== C12D12.1 IgGFc_binding domain-containing protein, Caenorhabditis elegans ==

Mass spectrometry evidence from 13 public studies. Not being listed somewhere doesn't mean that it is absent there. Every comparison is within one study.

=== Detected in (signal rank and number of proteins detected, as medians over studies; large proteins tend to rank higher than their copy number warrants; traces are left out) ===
- intestine; #390 of 2100 (1 study)
- whole organism; #940 of 3800 (3 studies, 690 to 1800)
- whole body; #1700 of 5100 (4 studies, 1000 to 2400)
- young adult; #2000 of 5200 (2 studies, 670 to 3300)
- larva; #1600 of 3300 (1 study)
- whole animal; #2200 of 5500 (2 studies, 1900 to 2600)

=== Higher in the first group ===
- L3 larvae (exiting dauer) vs dauer larvae, in whole daf-2(e1370) mutant Caenorhabditis elegans larvae: quantified only in L3 larva (n=3)
- day 15 vs day 1 of adulthood, wild type, in whole adult C. elegans worms: 2.1x (n=4)

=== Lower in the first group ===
- daf-2(e1370) vs wild type, both at day 15 of adulthood, in whole adult C. elegans worms: 4.1x (n=4)

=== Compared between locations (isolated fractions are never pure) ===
- gonad vs intestine, single-worm tissue, in Caenorhabditis elegans: quantified only in intestine, 1 worm (n=6)
- gonad vs intestine, tissue pooled from five worms, in Caenorhabditis elegans: quantified only in intestine, 5 worms (n=4)